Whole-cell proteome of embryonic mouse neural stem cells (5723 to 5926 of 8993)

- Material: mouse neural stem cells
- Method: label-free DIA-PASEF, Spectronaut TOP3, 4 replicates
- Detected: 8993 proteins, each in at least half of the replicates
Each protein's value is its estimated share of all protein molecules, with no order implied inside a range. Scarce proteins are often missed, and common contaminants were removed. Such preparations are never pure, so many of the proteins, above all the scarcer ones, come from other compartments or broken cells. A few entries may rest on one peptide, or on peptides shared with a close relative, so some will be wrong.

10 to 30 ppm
Abhd13 (Protein ABHD13): usual location: membrane; Abt1 (Activator of basal transcription 1): usual location: nucleus and nucleolus; Acad11 (Acyl-CoA dehydrogenase family member 11): usual location: peroxisome and mitochondrion; Acot6 (Acyl-coenzyme A thioesterase 6): usual location: peroxisome; Acot9 (Acyl-coenzyme A thioesterase 9, mitochondrial): usual location: mitochondrion; Actr3b (Actin-related protein 3B): usual location: cytoplasm and cytoskeleton; Adgrv1 (Adhesion G-protein coupled receptor V1): usual location: cell membrane and cell projection; Ahdc1 (Transcription factor Gibbin): usual location: nucleus and chromosome; Akap4 (A-kinase anchor protein 4): usual location: cell projection and cilium; Akirin2 (Akirin-2): usual location: nucleus and cytoplasm; Alg3 (Dol-P-Man:Man(5)GlcNAc(2)-PP-Dol alpha-1,3-mannosyltransferase): usual location: endoplasmic reticulum; Ambra1 (Activating molecule in BECN1-regulated autophagy protein 1): usual location: endoplasmic reticulum and cytoplasm; Ank1 (Ankyrin-1): usual location: cytoplasm and cytoskeleton; Ankrd11 (Ankyrin repeat domain-containing protein 11): usual location: nucleus; Ano10 (Anoctamin-10): usual location: cell membrane; Ap4s1 (AP-4 complex subunit sigma-1): usual location: Golgi.
Apex2 (DNA-(apurinic or apyrimidinic site) endonuclease 2): usual location: nucleus and cytoplasm; Aptx (Aprataxin): usual location: nucleus and nucleoplasm; Arhgap32 (Rho GTPase-activating protein 32): usual location: postsynaptic density and cell projection; Arhgap44 (Rho GTPase-activating protein 44): usual location: cell projection and dendritic spine; Atp9a (Probable phospholipid-transporting ATPase IIA): usual location: early endosome membrane and recycling endosome membrane; Bard1 (BRCA1-associated RING domain protein 1): usual location: nucleus and cytoplasm; Bcorl1 (BCL-6 corepressor-like protein 1): usual location: nucleus; Bcs1l (Mitochondrial chaperone BCS1): usual location: mitochondrion; Bltp1 (Bridge-like lipid transfer protein family member 1): usual location: cell membrane and endoplasmic reticulum; Bora (Protein aurora borealis); Camkk2 (Calcium/calmodulin-dependent protein kinase kinase 2): usual location: nucleus and cytoplasm; Capn1 (Calpain-1 catalytic subunit): usual location: cytoplasm and cell membrane; Cc2d1a (Coiled-coil and C2 domain-containing protein 1A): usual location: cytoplasm and nucleus; Ccdc51 (Mitochondrial potassium channel): usual location: mitochondrion; Ccdc92 (Coiled-coil domain-containing protein 92): usual location: cytoplasm and cytoskeleton; Cdh5 (Cadherin-5): usual location: cell junction and adherens junction.
Cep20 (Centrosomal protein 20): usual location: cytoplasm and cytoskeleton; Chkb (Choline/ethanolamine kinase); Chsy1 (Chondroitin sulfate synthase 1): usual location: Golgi and secreted; Ciao2a (Cytosolic iron-sulfur assembly component 2A): usual location: cytoplasm; Cmtm7 (CKLF-like MARVEL transmembrane domain-containing protein 7): usual location: membrane; Cog6 (Conserved oligomeric Golgi complex subunit 6): usual location: Golgi; Cpt1a (Carnitine O-palmitoyltransferase 1, liver isoform): usual location: mitochondrion; Crtc1 (CREB-regulated transcription coactivator 1): usual location: cytoplasm and nucleus; Ctu1 (Cytoplasmic tRNA 2-thiolation protein 1): usual location: cytoplasm; Cuedc1 (CUE domain-containing protein 1); Daam1 (Disheveled-associated activator of morphogenesis 1): usual location: cytoplasm and cytoskeleton; Dab1 (Disabled homolog 1): usual location: cytoplasm; Derl2 (Derlin-2): usual location: endoplasmic reticulum; Dgkz (Diacylglycerol kinase zeta): usual location: nucleus and cytoplasm; Diaph2 (Protein diaphanous homolog 2); Dnm1 (Dynamin-1): usual location: cell membrane and membrane.
Dph6 (Diphthine--ammonia ligase); Draxin (Draxin): usual location: secreted; Dtd2 (D-aminoacyl-tRNA deacylase 2): usual location: cytoplasm; Dus4l (tRNA-dihydrouridine(20a/20b) synthase [NAD(P)+]-like); Eapp (E2F-associated phosphoprotein): usual location: cytoplasm and nucleus; Ebf2 (Transcription factor COE2): usual location: nucleus; Endog (Endonuclease G, mitochondrial): usual location: mitochondrion; Ephb4 (Ephrin type-B receptor 4): usual location: cell membrane; Erlec1 (Endoplasmic reticulum lectin 1): usual location: endoplasmic reticulum; Exd2 (Exonuclease 3'-5' domain-containing protein 2): usual location: mitochondrion and nucleus; Fam117b (Protein FAM117B); Flcn (Folliculin): usual location: lysosome and cytoplasm; Galk2 (N-acetylgalactosamine kinase); Galnt7 (N-acetylgalactosaminyltransferase 7): usual location: Golgi; Gamt (Guanidinoacetate N-methyltransferase): usual location: cell projection and microvillus; Gpc6 (Glypican-6): usual location: cell membrane and secreted.
Gspt2 (Eukaryotic peptide chain release factor GTP-binding subunit ERF3B): usual location: cytoplasm; Gxylt1 (Glucoside xylosyltransferase 1): usual location: membrane; Hdgfl3 (Hepatoma-derived growth factor-related protein 3): usual location: nucleus; Helb (DNA helicase B): usual location: nucleus and cytoplasm; Ice1 (Little elongation complex subunit 1): usual location: nucleus and cajal body; Ikzf5 (Zinc finger protein Pegasus): usual location: nucleus; Isca2 (Iron-sulfur cluster assembly 2 homolog, mitochondrial): usual location: mitochondrion; Jak1 (Tyrosine-protein kinase JAK1): usual location: endomembrane system; Kctd20 (BTB/POZ domain-containing protein KCTD20): usual location: cytoplasm; Kiaa1549 (UPF0606 protein KIAA1549): usual location: membrane and cell projection; Kirrel1 (Kin of IRRE-like protein 1): usual location: cell membrane; Krt19 (Keratin, type I cytoskeletal 19); Lhpp (Phospholysine phosphohistidine inorganic pyrophosphate phosphatase): usual location: cytoplasm and nucleus; Lin37 (Protein lin-37 homolog); Lin54 (Protein lin-54 homolog): usual location: nucleus; Lipt2 (Octanoyl-[acyl-carrier-protein]:protein N-octanoyltransferase LIPT2, mitochondrial): usual location: mitochondrion.
Lrif1 (Ligand-dependent nuclear receptor-interacting factor 1): usual location: chromosome and nucleus; Lsamp (Limbic system-associated membrane protein): usual location: cell membrane; Maip1 (m-AAA protease-interacting protein 1, mitochondrial): usual location: mitochondrion; Map2k3 (Dual specificity mitogen-activated protein kinase kinase 3); Mcm8 (DNA helicase MCM8): usual location: nucleus and chromosome; Mfn2 (Mitofusin-2): usual location: mitochondrion; Mical3 ([F-actin]-monooxygenase MICAL3): usual location: cytoplasm and cell cortex; Mier3 (Mesoderm induction early response protein 3): usual location: nucleus; Mrpl35 (Large ribosomal subunit protein bL35m): usual location: mitochondrion; Mrpl51 (Large ribosomal subunit protein mL51): usual location: mitochondrion; Mtmr1 (Phosphatidylinositol-3-phosphate phosphatase MTMR1): usual location: cell membrane and cytoplasm; Mtmr4 (Phosphatidylinositol-3,5-bisphosphate 3-phosphatase MTMR4): usual location: early endosome membrane and recycling endosome membrane; Mtnd4l (NADH-ubiquinone oxidoreductase chain 4L): usual location: mitochondrion; Mtpap (Poly(A) RNA polymerase, mitochondrial): usual location: cytoplasm and mitochondrion; Mul1 (Mitochondrial ubiquitin ligase activator of NFKB 1): usual location: mitochondrion and peroxisome; Mycn (N-myc proto-oncogene protein): usual location: nucleus.
Naa16 (N-alpha-acetyltransferase 16, NatA auxiliary subunit); Nbr1 (Next to BRCA1 gene 1 protein): usual location: cytoplasm and cytoplasmic vesicle; Ndufaf7 (Protein arginine methyltransferase NDUFAF7, mitochondrial): usual location: mitochondrion; Nefm (Neurofilament medium polypeptide): usual location: cytoplasm and cytoskeleton; Neurod2 (Neurogenic differentiation factor 2): usual location: nucleus; Neurog2 (Neurogenin-2): usual location: nucleus; Nfatc4 (Nuclear factor of activated T-cells, cytoplasmic 4): usual location: cytoplasm and nucleus; Nfkbia (NF-kappa-B inhibitor alpha): usual location: cytoplasm and nucleus; Nfkbib (NF-kappa-B inhibitor beta): usual location: cytoplasm and nucleus; Notch2 (Neurogenic locus notch homolog protein 2): usual location: cell membrane and nucleus; Nprl3 (GATOR1 complex protein NPRL3): usual location: lysosome; Nrbf2 (Nuclear receptor-binding factor 2): usual location: nucleus and cytoplasm; Nrp2 (Neuropilin-2): usual location: membrane; Nsg2 (Neuronal vesicle trafficking-associated protein 2): usual location: membrane and Golgi; Ntrk2 (BDNF/NT-3 growth factors receptor): usual location: cell membrane and endosome membrane; Odc1 (Ornithine decarboxylase).
Odf2 (Outer dense fiber protein 2): usual location: cytoplasm and cytoskeleton; Orc1 (Origin recognition complex subunit 1): usual location: nucleus; Oxr1 (Oxidation resistance protein 1): usual location: mitochondrion and nucleus; Pard6b (Partitioning defective 6 homolog beta): usual location: cytoplasm and cell membrane; Pex3 (Peroxisomal biogenesis factor 3): usual location: peroxisome; Pigt (GPI-anchor transamidase component PIGT): usual location: endoplasmic reticulum; Pik3ca (Phosphatidylinositol 4,5-bisphosphate 3-kinase catalytic subunit alpha isoform); Pik3r2 (Phosphatidylinositol 3-kinase regulatory subunit beta); Plb1 (Phospholipase B1, membrane-associated): usual location: apical cell membrane; Plekhm2 (Pleckstrin homology domain-containing family M member 2): usual location: cytoplasm and lysosome; Plvap (Plasmalemma vesicle-associated protein): usual location: cell membrane and membrane; Pnpla6 (Patatin-like phospholipase domain-containing protein 6): usual location: endoplasmic reticulum; Polr1d (DNA-directed RNA polymerases I and III subunit RPAC2): usual location: nucleus and nucleolus; Polr3d (DNA-directed RNA polymerase III subunit RPC4): usual location: nucleus; Polr3g (DNA-directed RNA polymerase III subunit RPC7): usual location: nucleus and cytoplasm; Ppil3 (Peptidyl-prolyl cis-trans isomerase-like 3).
Prmt9 (Protein arginine N-methyltransferase 9): usual location: cytoplasm; Pus7l (Pseudouridylate synthase PUS7L); Q91WD4 (UPF0415 protein C7orf25 homolog); Rab3b (Ras-related protein Rab-3B): usual location: cell membrane and Golgi; Rabepk (Rab9 effector protein with kelch motifs): usual location: cytoplasm and endosome membrane; Ranbp6 (Ran-binding protein 6): usual location: cytoplasm and nucleus; Rapgef2 (Rap guanine nucleotide exchange factor 2): usual location: cytoplasm and perinuclear region; Rbfa (Putative ribosome-binding factor A, mitochondrial): usual location: mitochondrion; Rbm34 (RNA-binding protein 34): usual location: nucleus and nucleolus; Rbm4b (RNA-binding protein 4B): usual location: nucleus and nucleolus; Rchy1 (RING finger and CHY zinc finger domain-containing protein 1): usual location: nucleus and cytoplasm; Recql4 (ATP-dependent DNA helicase Q4): usual location: cytoplasm and nucleus; Retreg2 (Reticulophagy regulator 2): usual location: endoplasmic reticulum; Rexo1 (RNA exonuclease 1 homolog): usual location: nucleus; Rft1 (Man(5)GlcNAc(2)-PP-dolichol translocation protein RFT1): usual location: endoplasmic reticulum; Rnf123 (E3 ubiquitin-protein ligase RNF123): usual location: cytoplasm.
Rnf31 (E3 ubiquitin-protein ligase RNF31): usual location: cytoplasm; Rxra (Retinoic acid receptor RXR-alpha): usual location: nucleus and cytoplasm; Samd14 (Sterile alpha motif domain-containing protein 14); Scamp4 (Secretory carrier-associated membrane protein 4): usual location: membrane; Scarb1 (Scavenger receptor class B member 1): usual location: cell membrane and membrane; Scg3 (Secretogranin-3): usual location: cytoplasmic vesicle and secretory vesicle; Sdf4 (45 kDa calcium-binding protein): usual location: Golgi; Sdr39u1 (Epimerase family protein SDR39U1); Sez6 (Seizure protein 6): usual location: cell membrane and cell projection; Sft2d3 (Vesicle transport protein SFT2C): usual location: membrane; Sh2b2 (SH2B adapter protein 2): usual location: cytoplasm and cell membrane; Sh3bgrl3 (SH3 domain-binding glutamic acid-rich-like protein 3): usual location: cytoplasm and cytosol; Sh3gl2 (Endophilin-A1): usual location: cytoplasm and membrane; Sh3rf1 (E3 ubiquitin-protein ligase SH3RF1): usual location: cytoplasm and perinuclear region; Slc25a22 (Mitochondrial glutamate carrier 1): usual location: mitochondrion; Slc25a51 (Mitochondrial nicotinamide adenine dinucleotide transporter SLC25A51): usual location: mitochondrion.
Slc2a3 (Solute carrier family 2, facilitated glucose transporter member 3): usual location: cell membrane and perikaryon; Slc35f6 (Solute carrier family 35 member F6): usual location: mitochondrion and lysosome; Smcr8 (Guanine nucleotide exchange protein SMCR8): usual location: cytoplasm and nucleus; Smim8 (Small integral membrane protein 8): usual location: membrane; Snrpb (Small nuclear ribonucleoprotein-associated protein B): usual location: cytoplasm and cytosol; Srek1ip1 (Protein SREK1IP1); Stim2 (Stromal interaction molecule 2): usual location: endoplasmic reticulum; Syngr2 (Synaptogyrin-2): usual location: cytoplasmic vesicle membrane and cytoplasmic vesicle; Syt1 (Synaptotagmin-1): usual location: cytoplasmic vesicle and secretory vesicle membrane; Taf11 (Transcription initiation factor TFIID subunit 11): usual location: nucleus; Taok3 (Serine/threonine-protein kinase TAO3): usual location: cytoplasm and cell membrane; Tbc1d7 (TBC1 domain family member 7): usual location: lysosome and cytoplasmic vesicle; Tjap1 (Tight junction-associated protein 1): usual location: Golgi and cell junction; Tktl2 (Transketolase-like protein 2); Tlk1 (Serine/threonine-protein kinase tousled-like 1): usual location: nucleus; Tm2d2 (TM2 domain-containing protein 2): usual location: membrane.
Tmcc1 (Transmembrane and coiled-coil domains protein 1): usual location: endoplasmic reticulum; Tmeff1 (Tomoregulin-1): usual location: cell membrane; Tmem161a (Transmembrane protein 161A): usual location: membrane; Tmem41a (Transmembrane protein 41A): usual location: membrane; Tmem41b (Transmembrane protein 41B): usual location: endoplasmic reticulum and endomembrane system; Tnip1 (TNFAIP3-interacting protein 1): usual location: cytoplasm and nucleus; Tprg1l (Tumor protein p63-regulated gene 1-like protein): usual location: cytoplasmic vesicle and secretory vesicle; Traf3 (TNF receptor-associated factor 3): usual location: cytoplasm and endosome; Trappc9 (Trafficking protein particle complex subunit 9): usual location: Golgi and endoplasmic reticulum; Trim16 (Tripartite motif-containing protein 16): usual location: cytoplasm; Trmt11 (tRNA (guanine(10)-N(2))-methyltransferase TRMT11): usual location: cytoplasm; Tsen54 (tRNA-splicing endonuclease subunit Sen54): usual location: nucleus and nucleolus; Tvp23b (Golgi apparatus membrane protein TVP23 homolog B): usual location: membrane; Ube2b (Ubiquitin-conjugating enzyme E2 B): usual location: cell membrane and nucleus; Ube3d (E3 ubiquitin-protein ligase E3D): usual location: cytoplasm; Ubl3 (Ubiquitin-like protein 3): usual location: cell membrane.
Ubr2 (E3 ubiquitin-protein ligase UBR2): usual location: nucleus and chromosome; Uqcrh (Cytochrome b-c1 complex subunit 6, mitochondrial): usual location: mitochondrion; Vcam1 (Vascular cell adhesion protein 1): usual location: cell membrane and secreted; Zcchc9 (Zinc finger CCHC domain-containing protein 9): usual location: nucleus and nucleolus; Zfp60 (Zinc finger protein 60): usual location: nucleus; Zmiz2 (Zinc finger MIZ domain-containing protein 2): usual location: nucleus; Znf346 (Zinc finger protein 346): usual location: nucleus and nucleolus; Znf672 (Zinc finger protein 672): usual location: nucleus; Znrf2 (E3 ubiquitin-protein ligase ZNRF2): usual location: endosome membrane and lysosome; Zrsr2 (U2 small nuclear ribonucleoprotein auxiliary factor 35 kDa subunit-related protein 2): usual location: nucleus; Zscan12 (Zinc finger and SCAN domain-containing protein 12): usual location: nucleus; Zscan26 (Zinc finger and SCAN domain-containing protein 26): usual location: nucleus.